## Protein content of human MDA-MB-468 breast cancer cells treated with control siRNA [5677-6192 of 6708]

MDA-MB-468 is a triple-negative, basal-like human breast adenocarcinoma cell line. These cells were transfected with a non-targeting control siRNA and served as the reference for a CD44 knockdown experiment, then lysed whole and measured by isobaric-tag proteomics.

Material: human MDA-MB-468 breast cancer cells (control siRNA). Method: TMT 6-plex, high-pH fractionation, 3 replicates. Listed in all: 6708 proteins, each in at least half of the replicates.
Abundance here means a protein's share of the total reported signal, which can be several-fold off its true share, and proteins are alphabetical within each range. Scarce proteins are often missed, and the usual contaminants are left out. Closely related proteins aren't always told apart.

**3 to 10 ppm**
Gene	Description
ABHD17B	Alpha/beta hydrolase domain-containing protein 17B
ACP3	Prostatic acid phosphatase
ACTMAP	Actin maturation protease
ACTN3	Alpha-actinin-3
ACTR6	Actin-related protein 6
ADGRF1	Adhesion G-protein coupled receptor F1
ADGRG1	Adhesion G-protein coupled receptor G1
AGAP1	Arf-GAP with GTPase, ANK repeat and PH domain-containing protein 1
AIM1L	Absent in melanoma 1-like protein
AKIRIN2	Akirin-2
ALDH3B1	Aldehyde dehydrogenase family 3 member B1
ALG11	GDP-Man:Man(3)GlcNAc(2)-PP-Dol alpha-1,2-mannosyltransferase
ALKBH4	Alpha-ketoglutarate-dependent dioxygenase alkB homolog 4
ANAPC10	Anaphase-promoting complex subunit 10
ANO6	Anoctamin-6
ANTKMT	Adenine nucleotide translocase lysine N-methyltransferase
AP1AR	AP-1 complex-associated regulatory protein
AP3M2	AP-3 complex subunit mu-2
AP4E1	AP-4 complex subunit epsilon-1
APBA3	Amyloid-beta A4 precursor protein-binding family A member 3
APEX2	DNA-(apurinic or apyrimidinic site) endonuclease 2
APOBEC3F	DNA dC->dU-editing enzyme APOBEC-3F
APOE	Apolipoprotein E
ARHGEF28	Rho guanine nucleotide exchange factor 28
ARID4A	AT-rich interactive domain-containing protein 4A
ARL14EP	ARL14 effector protein
ATF3	Cyclic AMP-dependent transcription factor ATF-3
ATF7	Cyclic AMP-dependent transcription factor ATF-7
ATN1	Atrophin-1
ATP11B	Phospholipid-transporting ATPase IF
ATP13A2	Polyamine-transporting ATPase 13A2
ATP2B1	Plasma membrane calcium-transporting ATPase 1
ATP6V0D2	V-type proton ATPase subunit d 2
ATP6V1C2	V-type proton ATPase subunit C 2
ATRIP	ATR-interacting protein
ATRN	Attractin
ATXN1L	Ataxin-1-like
ATXN7L3B	Ataxin-7-like protein 3B
B3GLCT	Beta-1,3-glucosyltransferase
BCAR3	Breast cancer anti-estrogen resistance protein 3
BECN1	Beclin-1
BET1L	BET1-like protein
BICDL2	BICD family-like cargo adapter 2
BLOC1S3	Biogenesis of lysosome-related organelles complex 1 subunit 3
BLOC1S4	Biogenesis of lysosome-related organelles complex 1 subunit 4
BMPR2	Bone morphogenetic protein receptor type-2
BNIP2	BCL2/adenovirus E1B 19 kDa protein-interacting protein 2
BOLA1	BolA-like protein 1
BORCS6	BLOC-1-related complex subunit 6
BRCA1	Breast cancer type 1 susceptibility protein
BRF2	Transcription factor IIIB 50 kDa subunit
BRI3BP	BRI3-binding protein
BSCL2	HCG2020143, isoform CRA_b
BUB1	Mitotic checkpoint serine/threonine-protein kinase BUB1
C18orf21	UPF0711 protein C18orf21
C1GALT1	Glycoprotein-N-acetylgalactosamine 3-beta-galactosyltransferase 1
C1orf174	UPF0688 protein C1orf174
C6orf89	Bombesin receptor-activated protein C6orf89
C9orf40	Uncharacterized protein C9orf40
CAMKMT	Calmodulin-lysine N-methyltransferase
CAMLG	Guided entry of tail-anchored proteins factor CAMLG
CARD19	Caspase recruitment domain-containing protein 19
CARNMT1	Carnosine N-methyltransferase
CCDC102A	Coiled-coil domain-containing protein 102A
CCDC14	Coiled-coil domain-containing protein 14
CCDC88A	Girdin
CCNL2	Cyclin-L2
CD276	CD276 antigen
CDCA3	Cell division cycle-associated protein 3
CDS1	Phosphatidate cytidylyltransferase 1
CENPI	Centromere protein I
CENPK	Centromere protein K
CENPS	Centromere protein S
CENPX	Centromere protein X
CETN3	Centrin-3
CFAP36	Cilia- and flagella-associated protein 36
CHD6	Chromodomain-helicase-DNA-binding protein 6
CHML	Rab proteins geranylgeranyltransferase component A 2
CHPF2	Chondroitin sulfate glucuronyltransferase
CLDN10	Claudin-10
CLDN7	Claudin-7
CLN5	Bis(monoacylglycero)phosphate synthase CLN5
CLOCK	Circadian locomoter output cycles protein kaput
CMC1	COX assembly mitochondrial protein homolog
CNOT8	CCR4-NOT transcription complex subunit 8
CNTRL	Centriolin
COL12A1	Collagen alpha-1(XII) chain
COMMD8	COMM domain-containing protein 8
COQ10B	Coenzyme Q-binding protein COQ10 homolog B, mitochondrial
COQ3	Ubiquinone biosynthesis O-methyltransferase, mitochondrial
COX17	Cytochrome c oxidase copper chaperone
COX19	Cytochrome c oxidase assembly protein COX19
CRACR2B	EF-hand calcium-binding domain-containing protein 4A
CRELD1	Protein disulfide isomerase CRELD1
CSF2RA	Granulocyte-macrophage colony-stimulating factor receptor subunit alpha
CSTF2T	Cleavage stimulation factor subunit 2 tau variant
CTBS	Di-N-acetylchitobiase
CTC1	CST complex subunit CTC1
CYP2J2	Cytochrome P450 2J2
CYTH3	Cytohesin-3
D2HGDH	D-2-hydroxyglutarate dehydrogenase, mitochondrial
DCAF10	DDB1- and CUL4-associated factor 10
DCAF16	DDB1- and CUL4-associated factor 16
DCTD	Deoxycytidylate deaminase
DDX12P	Putative ATP-dependent DNA helicase DDX12
DENND11	DENN domain-containing protein 11
DENND2B	DENN domain-containing protein 2B
DERL2	Derlin-2
DERPC	Decreased expression in renal and prostate cancer protein
DES	Desmin
DESI1	Desumoylating isopeptidase 1
DLX3	Homeobox protein DLX-3
DMXL2	DmX-like protein 2
DNM1	Dynamin-1
DPP8	Dipeptidyl peptidase 8
DSCC1	Sister chromatid cohesion protein DCC1
DTX2	Probable E3 ubiquitin-protein ligase DTX2
EAPP	E2F-associated phosphoprotein
EDRF1	Erythroid differentiation-related factor 1
EEF2K	Eukaryotic elongation factor 2 kinase
EHD3	EH domain-containing protein 3
EIF2AK1	Eukaryotic translation initiation factor 2-alpha kinase 1
EIF2AK4	eIF-2-alpha kinase GCN2
ELP5	Elongator complex protein 5
EPN3	Epsin-3
EPS8	Epidermal growth factor receptor kinase substrate 8
ERCC6	DNA excision repair protein ERCC-6
EXPH5	Exophilin-5
F8A1	40-kDa huntingtin-associated protein
FAM133B	Protein FAM133B
FAM241B	Protein FAM241B
FAM73A	Protein FAM73A
FAM83F	Protein FAM83F
FAM83G	Protein FAM83G
FAT1	Protocadherin Fat 1
FBXL15	F-box/LRR-repeat protein 15
FBXL20	F-box and leucine-rich repeat protein 20, isoform CRA_a
FBXO5	F-box only protein 5
FDX2	Ferredoxin-2, mitochondrial
FEM1B	Protein fem-1 homolog B
FHIP1B	FHF complex subunit HOOK-interacting protein 1B
FIGNL1	Fidgetin-like protein 1
FLYWCH1	FLYWCH-type zinc finger-containing protein 1
FOSL2	Fos-related antigen 2
FOXA1	Hepatocyte nuclear factor 3-alpha
FOXJ3	Forkhead box protein J3
FRMD6	FERM domain-containing protein 6
G6PC3	Glucose-6-phosphatase 3
GALNT1	Polypeptide N-acetylgalactosaminyltransferase 1
GDF15	Growth/differentiation factor 15
GDPD1	Lysophospholipase D GDPD1
GGT6	Gamma-glutamyltransferase 6 light chain
GIGYF1	GRB10-interacting GYF protein 1
GLCE	D-glucuronyl C5-epimerase
GLRX	Glutaredoxin-1
GOLM2	Protein GOLM2
GOLT1B	Vesicle transport protein GOT1B
GON4L	GON-4-like protein
GON7	EKC/KEOPS complex subunit GON7
GPN1	GPN-loop GTPase 1
GTF2IRD1	General transcription factor II-I repeat domain-containing protein 1
GUF1	Translation factor GUF1, mitochondrial
H2AC4	Histone H2A type 1-B/E
HAUS3	HAUS augmin-like complex subunit 3
HAUS6	HAUS augmin-like complex subunit 6
HDAC5	Histone deacetylase 5
HEMK2	Methyltransferase HEMK2
HENMT1	Small RNA 2'-O-methyltransferase
HIKESHI	Protein Hikeshi
HIRA	Protein HIRA
HIVEP1	Zinc finger protein 40
HOXC10	Homeobox protein Hox-C10
HPS3	BLOC-2 complex member HPS3
HSPA6	Heat shock 70 kDa protein 6
HUS1	Checkpoint protein HUS1
ICOSLG	ICOS ligand
IFT122	Intraflagellar transport protein 122 homolog
IFT70A	Intraflagellar transport protein 70A
IFT81	Intraflagellar transport protein 81 homolog
IL1RN	Interleukin-1 receptor antagonist protein
INAVA	Innate immunity activator protein
ING4	Inhibitor of growth protein 4
INO80E	INO80 complex subunit E
INTS15	Integrator complex subunit 15
INTS2	Integrator complex subunit 2
IQGAP2	Ras GTPase-activating-like protein IQGAP2
IRAK4	Interleukin-1 receptor-associated kinase 4
IRF6	Interferon regulatory factor 6
IRF7	Interferon regulatory factor 7
IRS1	Insulin receptor substrate 1
ISCA2	Iron-sulfur cluster assembly 2 homolog, mitochondrial
ITFG1	T-cell immunomodulatory protein
ITPRIP	Inositol 1,4,5-trisphosphate receptor-interacting protein
IXL	Intersex-like (Drosophila)
JUND	Transcription factor JunD
KAT8	Histone acetyltransferase KAT8
KAZN	Kazrin
KBTBD7	Kelch repeat and BTB domain-containing protein 7
KCTD10	BTB/POZ domain-containing adapter for CUL3-mediated RhoA degradation protein 3
KCTD9	BTB/POZ domain-containing protein KCTD9
KDM4B	Lysine-specific demethylase 4B
KIFAP3	Kinesin-associated protein 3
KIFC3	Kinesin-like protein KIFC3
KIT	Mast/stem cell growth factor receptor Kit
KLHL22	Kelch-like protein 22
KLHL7	Kelch-like protein 7
LAMTOR2	Ragulator complex protein LAMTOR2
LENG9	Leukocyte receptor cluster member 9
LGALS7	Galectin-7
LIN9	Protein lin-9 homolog
LIPE	Hormone-sensitive lipase
LMBRD1	Lysosomal cobalamin transport escort protein LMBD1
LPIN3	Phosphatidate phosphatase LPIN3
LRIG1	Leucine-rich repeats and immunoglobulin-like domains protein 1
LUC7L	Putative RNA-binding protein Luc7-like 1
LY6D	Lymphocyte antigen 6D
LZTR1	Leucine-zipper-like transcriptional regulator 1
MACC1	Metastasis-associated in colon cancer protein 1
MAD2L1BP	MAD2L1-binding protein
MAML1	Mastermind-like protein 1
MAN1A2	Mannosyl-oligosaccharide 1,2-alpha-mannosidase IB
MANBAL	Protein MANBAL
MAP1LC3B2	Microtubule-associated protein 1 light chain 3 beta 2
MAP3K5	Mitogen-activated protein kinase kinase kinase 5
MAP4K5	Mitogen-activated protein kinase kinase kinase kinase 5
MARK1	Serine/threonine-protein kinase MARK1
MAX	Protein max
MAZ	Myc-associated zinc finger protein
MB21D2	Nucleotidyltransferase MB21D2
MBLAC2	Acyl-coenzyme A thioesterase MBLAC2
MCM10	Protein MCM10 homolog
MED10	Mediator of RNA polymerase II transcription subunit 10
MED11	Mediator of RNA polymerase II transcription subunit 11
MED13	Mediator of RNA polymerase II transcription subunit 13
MED18	Mediator of RNA polymerase II transcription subunit 18
MED26	Mediator of RNA polymerase II transcription subunit 26
MED28	Mediator of RNA polymerase II transcription subunit 28
MED4	Mediator of RNA polymerase II transcription subunit 4
MEST	Mesoderm-specific transcript homolog protein
MEX3A	RNA-binding protein MEX3A
MEX3D	RNA-binding protein MEX3D
MFSD6	Major facilitator superfamily domain-containing protein 6
MIB1	E3 ubiquitin-protein ligase MIB1
MIS12	Protein MIS12 homolog
MKKS	Alternative protein MKKS
MPDZ	Multiple PDZ domain protein
MPHOSPH8	M-phase phosphoprotein 8
MPZL2	Myelin protein zero-like protein 2
MROH1	Maestro heat-like repeat-containing protein family member 1
MRPL52	Large ribosomal subunit protein mL52
MRTFB	Myocardin-related transcription factor B
MT-CO1	Cytochrome c oxidase subunit 1
MTERF4	Transcription termination factor 4, mitochondrial
MTG1	Mitochondrial ribosome-associated GTPase 1
MTHFSD	Methenyltetrahydrofolate synthase domain-containing protein
MTNAP1	Mitochondrial nucleoid-associated protein 1
MYLK	Myosin light chain kinase, smooth muscle
NBR1	Next to BRCA1 gene 1 protein
NCOA4	Nuclear receptor coactivator 4
NEB	Nebulin
NEMP1	Nuclear envelope integral membrane protein 1
NES	Nestin
NFAT5	Nuclear factor of activated T-cells 5
NFKBIE	NF-kappa-B inhibitor epsilon
NFYA	Nuclear transcription factor Y subunit alpha
NKIRAS2	NF-kappa-B inhibitor-interacting Ras-like protein 2
NME2P1	Putative nucleoside diphosphate kinase
NOMO2	BOS complex subunit NOMO2
NR1H3	Oxysterols receptor LXR-alpha
NR2C2	Nuclear receptor subfamily 2 group C member 2
NRBP2	Nuclear receptor-binding protein 2
NSD1	Histone-lysine N-methyltransferase, H3 lysine-36 specific
NSL1	Kinetochore-associated protein NSL1 homolog
NSMCE1	Non-structural maintenance of chromosomes element 1 homolog
NSMCE4A	Non-structural maintenance of chromosomes element 4 homolog A
NUDT8	Mitochondrial coenzyme A diphosphatase NUDT8
NUMBL	Numb-like protein
NUS1	Dehydrodolichyl diphosphate synthase complex subunit NUS1
NXT1	NTF2-related export protein 1
OBI1	ORC ubiquitin ligase 1
OGDHL	2-oxoglutarate dehydrogenase-like, mitochondrial
OGFRL1	Opioid growth factor receptor-like protein 1
OLFM4	Olfactomedin-4
OTX1	Homeobox protein OTX1
OXNAD1	Oxidoreductase NAD-binding domain-containing protein 1
P2RX4	P2X purinoceptor 4
P3R3URF-PIK3R3	Phosphatidylinositol 3-kinase regulatory subunit gamma
P4HTM	Transmembrane prolyl 4-hydroxylase
PAK6	Serine/threonine-protein kinase PAK 6
PALM2-AKAP2	Protein PALM2-AKAP2
PANK3	Pantothenate kinase 3
PBX2	Pre-B-cell leukemia transcription factor 2
PCGF1	Polycomb group RING finger protein 1
PDCD7	Programmed cell death protein 7
PDRG1	p53 and DNA damage-regulated protein 1
PDZD11	PDZ domain-containing protein 11
PET117	Protein PET117 homolog, mitochondrial
PEX26	Peroxisome assembly protein 26
PFKFB3	6-phosphofructo-2-kinase/fructose-2,6-bisphosphatase 3
PGAP1	GPI inositol-deacylase
PHF21A	PHD finger protein 21A
PHYH	Phytanoyl-CoA dioxygenase, peroxisomal
PIBF1	Progesterone-induced-blocking factor 1
PIGA	Phosphatidylinositol N-acetylglucosaminyltransferase subunit A
PIK3C2B	Phosphatidylinositol 4-phosphate 3-kinase C2 domain-containing subunit beta
PIP4K2B	Phosphatidylinositol 5-phosphate 4-kinase type-2 beta
PITPNM1	Membrane-associated phosphatidylinositol transfer protein 1
PLXNA1	Plexin-A1
PMF1-BGLAP	HCG2044777
PNPLA8	Calcium-independent phospholipase A2-gamma
POGLUT3	Protein O-glucosyltransferase 3
POLE2	DNA polymerase epsilon subunit 2
POLE4	DNA polymerase epsilon subunit 4
POLR2M	DNA-directed RNA polymerase II subunit GRINL1A
PPM1E	Protein phosphatase 1E
PPP1R11	E3 ubiquitin-protein ligase PPP1R11
PPP1R14C	Protein phosphatase 1 regulatory subunit 14C
PPP3CC	Serine/threonine-protein phosphatase 2B catalytic subunit gamma isoform
PPP3R1	Calcineurin subunit B type 1
PRCP	Lysosomal Pro-X carboxypeptidase
PRELID1	PRELI domain-containing protein 1, mitochondrial
PRKAA2	5'-AMP-activated protein kinase catalytic subunit alpha-2
PRMT6	Protein arginine N-methyltransferase 6
PRR36	Proline-rich protein 36
PRRC2B	Protein PRRC2B
PRRX2	Paired mesoderm homeobox protein 2
PSRC1	Proline/serine-rich coiled-coil protein 1
PTGR3	Prostaglandin reductase 3
PTK2B	Protein-tyrosine kinase 2-beta
PTP4A2	Protein tyrosine phosphatase type IVA 2
PTPN13	Tyrosine-protein phosphatase non-receptor type 13
PTPN14	Tyrosine-protein phosphatase non-receptor type 14
PYROXD1	Pyridine nucleotide-disulfide oxidoreductase domain-containing protein 1
QSOX1	Sulfhydryl oxidase 1
RAB19	Ras-related protein Rab-19
RABAC1	Prenylated Rab acceptor protein 1
RABL2A	Rab-like protein 2A
RAD54L2	Helicase ARIP4
RAP1GAP	Rap1 GTPase-activating protein 1
RAPGEF1	Rap guanine nucleotide exchange factor 1
RASSF1	Ras association domain-containing protein 1
RBM18	Probable RNA-binding protein 18
RBM5	RNA-binding protein 5
RERG	Ras-related and estrogen-regulated growth inhibitor
RGL2	Ral guanine nucleotide dissociation stimulator-like 2
RGP1	RAB6A-GEF complex partner protein 2
RHBDD2	Rhomboid domain-containing protein 2
RIOK2	Serine/threonine-protein kinase RIO2
RIPOR1	Rho family-interacting cell polarization regulator 1
RLIG1	RNA ligase 1
RMDN2	Regulator of microtubule dynamics protein 2
RMI1	RecQ-mediated genome instability protein 1
RNASEK-C17orf49	Protein RNASEK-C17orf49
RND3	Rho-related GTP-binding protein RhoE
RNF123	E3 ubiquitin-protein ligase RNF123
RNF139	E3 ubiquitin-protein ligase RNF139
RNF170	E3 ubiquitin-protein ligase RNF170
RP9	Retinitis pigmentosa 9 protein
RPAP1	RNA polymerase II-associated protein 1
RPL36AL	Ribosomal protein eL42-like
RRN3	RNA polymerase I-specific transcription initiation factor RRN3
RUNX1	Runt-related transcription factor 1
SAC3D1	SAC3 domain-containing protein 1
SAG	S-arrestin
SAP30L	Histone deacetylase complex subunit SAP30L
SAYSD1	SAYSvFN domain-containing protein 1
SCFD2	Sec1 family domain-containing protein 2
SCML2	Sex comb on midleg-like protein 2
SDCCAG8	Serologically defined colon cancer antigen 8
SDHAF4	Succinate dehydrogenase assembly factor 4, mitochondrial
SDR39U1	Epimerase family protein SDR39U1
SEC11C	Signal peptidase complex catalytic subunit SEC11C
SEC14L4	SEC14-like protein 4
SECISBP2L	Selenocysteine insertion sequence-binding protein 2-like
SELT	Selenoprotein T
SERF2	Small EDRK-rich factor 2
SGO2	Shugoshin 2
SH3BP5L	SH3 domain-binding protein 5-like
SH3D19	SH3 domain-containing protein 19
SH3PXD2A	SH3 and PX domain-containing protein 2A
SHOC2	Leucine-rich repeat protein SHOC-2
SIKE1	Suppressor of IKBKE 1
SINHCAF	SIN3-HDAC complex-associated factor
SIRT3	NAD-dependent protein deacetylase sirtuin-3, mitochondrial
SIRT6	NAD-dependent protein deacylase sirtuin-6
SLC12A6	Solute carrier family 12 member 6
SLC17A5	Sialin
SLC19A1	Folate transporter 1
SLC25A44	Solute carrier family 25 member 44
SLC27A3	Long-chain fatty acid transport protein 3
SLC30A5	Proton-coupled zinc antiporter SLC30A5
SLC30A9	Proton-coupled zinc antiporter SLC30A9, mitochondrial
SLC41A3	Solute carrier family 41 member 3
SLC4A11	Solute carrier family 4 member 11
SLC5A3	Sodium/myo-inositol cotransporter
SLC9A1	Sodium/hydrogen exchanger 1
SMAD3	Mothers against decapentaplegic homolog 3
SMAD5	Mothers against decapentaplegic homolog 5
SMG5	Nonsense-mediated mRNA decay factor SMG5
SMG7	Nonsense-mediated mRNA decay factor SMG7
SNAPC4	snRNA-activating protein complex subunit 4
SNRNP48	U11/U12 small nuclear ribonucleoprotein 48 kDa protein
SNTB2	Beta-2-syntrophin
SNX13	Sorting nexin-13
SPATA20	Spermatogenesis-associated protein 20
SPEG	Striated muscle preferentially expressed protein kinase
SPIN4	Spindlin-4
SPINDOC	Spindlin interactor and repressor of chromatin-binding protein
SPNS1	Protein spinster homolog 1
SPRY1	Protein sprouty homolog 1
SREBF2	Sterol regulatory element-binding protein 2
SSBP4	Single-stranded DNA-binding protein 4
STIL	SCL-interrupting locus protein
STK11IP	Serine/threonine-protein kinase 11-interacting protein
STK17B	Serine/threonine-protein kinase 17B
STK38L	Serine/threonine-protein kinase 38-like
STX3	Syntaxin-3
SUZ12	Polycomb protein SUZ12
SYDE2	Rho GTPase-activating protein SYDE2
SYTL1	Synaptotagmin-like protein 1
TADA3	Transcriptional adapter 3
TAF3	Transcription initiation factor TFIID subunit 3
TAF8	Transcription initiation factor TFIID subunit 8
TAF9	Transcription initiation factor TFIID subunit 9
TAGLN	Transgelin
TAPT1	Transmembrane anterior posterior transformation protein 1 homolog
TARBP2	RISC-loading complex subunit TARBP2
TBC1D20	TBC1 domain family member 20
TBC1D7	TBC1 domain family member 7
TBL1X	F-box-like/WD repeat-containing protein TBL1X
TBP	TATA-box-binding protein
TCEA2	Transcription elongation factor A protein 2
TCF3	Transcription factor E2-alpha
TEAD2	Transcriptional enhancer factor TEF-4
TFCP2L1	Transcription factor CP2-like protein 1
TFDP1	Transcription factor Dp-1
TGFB1	Transforming growth factor beta-1 proprotein
TIMM10B	Mitochondrial import inner membrane translocase subunit Tim10 B
TMC4	Transmembrane channel-like protein 4
TMCC3	Transmembrane and coiled-coil domain protein 3
TMEM147	BOS complex subunit TMEM147
TMEM223	Transmembrane protein 223
TMEM238	Transmembrane protein 238
TMEM260	Protein O-mannosyl-transferase TMEM260
TMEM38A	Trimeric intracellular cation channel type A
TMEM45B	Transmembrane protein 45B
TMEM63B	Mechanosensitive cation channel TMEM63B
TNFRSF10B	Tumor necrosis factor receptor superfamily member 10B
TOMM6	Mitochondrial import receptor subunit TOM6 homolog
TOP3A	DNA topoisomerase 3-alpha
TPM2	Tropomyosin beta chain
TPRN	Taperin
TRAF6	TNF receptor-associated factor 6
TRAM2	Translocating chain-associated membrane protein 2
TRAPPC13	Trafficking protein particle complex subunit 13
TRAPPC6A	Trafficking protein particle complex subunit 6A
TRIM44	Tripartite motif-containing protein 44
TRMT10A	tRNA methyltransferase 10 homolog A
TRMT2B	tRNA (uracil-5-)-methyltransferase homolog B
TSC22D2	TSC22 domain family protein 2
TSEN15	tRNA-splicing endonuclease subunit Sen15
TTC14	Tetratricopeptide repeat protein 14
TTC21B	Tetratricopeptide repeat protein 21B
TUBA8	Tubulin alpha-8 chain
UBE2F	NEDD8-conjugating enzyme UBE2F
UBL3	Ubiquitin-like protein 3
UBL7	Ubiquitin-like protein 7
UBQLN2	Ubiquilin-2
UBR1	E3 ubiquitin-protein ligase UBR1
UBXN2B	UBX domain-containing protein 2B
UCK1	Uridine-cytidine kinase 1
UEVLD	Ubiquitin-conjugating enzyme E2 variant 3
UNC13B	Protein unc-13 homolog B
UNC93B1	Protein unc-93 homolog B1
UPF3A	Regulator of nonsense transcripts 3A
UQCC1	Ubiquinol-cytochrome c reductase complex assembly factor 1
USE1	Vesicle transport protein USE1
USF1	Upstream stimulatory factor 1
USP27X	Ubiquitin carboxyl-terminal hydrolase 27
USP43	Ubiquitin carboxyl-terminal hydrolase 43
VEZT	Vezatin
VKORC1	Vitamin K epoxide reductase complex subunit 1
VLDLR	Very low-density lipoprotein receptor
VPS13B	Intermembrane lipid transfer protein VPS13B
VPS72	Vacuolar protein sorting-associated protein 72 homolog
WBP4	WW domain-binding protein 4
WDR24	GATOR2 complex protein WDR24
WDR35	WD repeat-containing protein 35
WDR89	WD repeat-containing protein 89
WHR1	Winged helix repair factor 1
WNT6	Protein Wnt-6
WRAP53	Telomerase Cajal body protein 1
WRAP73	WD repeat-containing protein WRAP73
YIPF5	Protein YIPF5
ZBTB11	Zinc finger and BTB domain-containing protein 11
ZBTB2	Zinc finger and BTB domain-containing protein 2
ZBTB21	Zinc finger and BTB domain-containing protein 21
ZBTB4	Zinc finger and BTB domain-containing protein 4
ZCCHC3	Zinc finger CCHC domain-containing protein 3
ZFAND5	AN1-type zinc finger protein 5
ZFTRAF1	Zinc finger TRAF-type-containing protein 1
ZKSCAN8	Zinc finger protein with KRAB and SCAN domains 8
ZMYM1	Zinc finger MYM-type protein 1
ZNF131	Zinc finger protein 131
ZNF280D	Zinc finger protein 280D
ZNF281	Zinc finger protein 281
ZNF384	Zinc finger protein 384
ZNF444	Zinc finger protein 444
ZNF579	Zinc finger protein 579
ZNF580	Zinc finger protein 580
ZNF644	Zinc finger protein 644
ZNF66	Zinc finger protein 66
ZNF768	Zinc finger protein 768
ZNF8	Zinc finger protein 8
ZNF800	Zinc finger protein 800
ZNF814	Zinc finger protein 814